Whole-cell proteome of cultured human cells with a control shRNA (1 to 296 of 6823)

Lysates of cultured human cells carrying a scrambled control shRNA were analysed by quantitative proteomics. These cells are the control for knockdowns of the m6A methyltransferase METTL3 and of the exocyst subunit EXOC7.

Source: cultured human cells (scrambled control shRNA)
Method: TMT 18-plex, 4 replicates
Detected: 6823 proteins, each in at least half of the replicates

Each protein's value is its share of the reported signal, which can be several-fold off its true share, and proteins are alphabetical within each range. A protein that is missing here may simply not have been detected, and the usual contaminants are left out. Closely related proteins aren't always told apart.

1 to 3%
ACTB
ACTG1
EEF1A1
GAPDH
PPIA
TUBB
TUBB4B

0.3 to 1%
ACTBL2
AHNAK
ANXA2
DYNC1H1
EEF1A2
EEF1G
ENO1
FLNA
FLNB
FLNC
HSP90AA1
HSP90AB1
HSP90AB3P
HSPA1A
HSPA1L
HSPA2
HSPA5
HSPA8
HSPA9
HSPD1
LDHA
MSN
MYH9
PFN1
PKM
PLEC
POTEF
POTEI
POTEJ
PPIAL4H
PRDX1
PRDX2
S100A6
SFN
TUBA1A
TUBA1C
TUBA3E
TUBA4A
TUBB2A
TUBB3
TUBB6
VIM
YWHAB
YWHAE
YWHAG
YWHAH
YWHAQ
YWHAZ

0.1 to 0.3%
ACLY
ACTN1
ACTN4
AHCY
ALDOA
ANXA1
ANXA5
ANXA6
ATP5F1A
ATP5F1B
BCAP31
CANX
CCT2
CCT3
CCT4
CCT5
CCT6A
CCT7
CCT8
CFL1
CLIC1
CLTC
CSE1L
CTSD
DDB1
DDX39A
DDX39B
EEF1B2
EEF1D
EEF2
EIF3A
EIF4A1
EIF4A2
EPRS1
EZR
FASN
FUBP1
GANAB
GAPDHS
GARS1
GCN1
GDI2
H2BC11
H2BC12
H2BC13
HK1
HNRNPA2B1
HNRNPK
HNRNPM
HNRNPU
HSP90AA2P
HSP90B1
HSPA4
HSPA6
HSPE1
IQGAP1
KHSRP
KRT7
KRT8
LDHB
LGALS1
LMNA
LRPPRC
MDH2
MIF
MTHFD1
MYH10
MYOF
NAMPT
NCL
NME1
NME2
NPM1
P4HB
PDCD6IP
PDIA3
PFKP
PGK1
PLS3
POTEKP
PRDX4
PRDX6
PRKCSH
PRKDC
PSMC1
PYGB
RAB1A
RAB1B
RAB8A
RAB8B
RDX
SLC25A5
SLC25A6
SPTAN1
SPTBN1
STIP1
TALDO1
TARS1
TGM2
TKT
TLN1
TPI1
TPM1
TPM3
TPM4
TUBAL3
VCL
VCP
WDR1

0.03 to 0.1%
ALDOC
ANP32A
ANXA3
ARF3
ARF4
ARF5
ARHGDIA
ARPC4
ATIC
ATP1A1
ATP2A2
CACYBP
CALM1
CALR
CAND1
CAP1
CAPN2
CD44
CLTCL1
COPA
COPB1
COPB2
CORO1C
COTL1
CS
DARS1
DDX5
DHX15
EHD1
EIF3B
EIF3CL
EIF4A3
EIF4G1
EIF5A
EIF5A2
G6PD
GLO1
GLUD1
GOT2
GPI
GSS
GSTO1
HADHA
HARS1
HK2
HMGB1
HNRNPA1
HNRNPA1L2
HNRNPA1L3
HNRNPC
HNRNPD
HPCAL1
HSD17B4
HSP90AA4P
HSP90AB4P
HSPH1
HYOU1
ILF3
IMPDH2
ITGB1
KIF5B
KPNB1
KRT18
KTN1
LARS1
MAP1B
MAP4
MARS1
MDH1
MYL12B
MYL6
MYO1C
NAP1L1
NASP
NME2P1
OLA1
PA2G4
PABPC1
PABPC4
PARK7
PCNA
PDIA4
PGAM1
PGLS
PNP
PPA1
PPIB
PPP2R1A
PRDX3
PRMT1
PRMT5
PSMA1
PSMA3
PSMA5
PSMA6
PSMA7
PSMD2
PSMD6
PSME1
PYGL
RAB10
RAB13
RAB35
RAB7A
RACK1
RARS1
RPL4
RPN1
RPS16
RPS27A
RPS3
RPS3A
RRBP1
S100A4
SARS1
SERPINH1
SHMT2
SLC25A3
SLC25A4
SND1
STMN1
TCP1
TFRC
TRAP1
TRIM28
TUFM
TXN
UBA1
UBE2N
VARS1
XRCC5
XRCC6

Actins, tubulins, elongation factor 1-alpha, GAPDH and heat-shock chaperones dominate.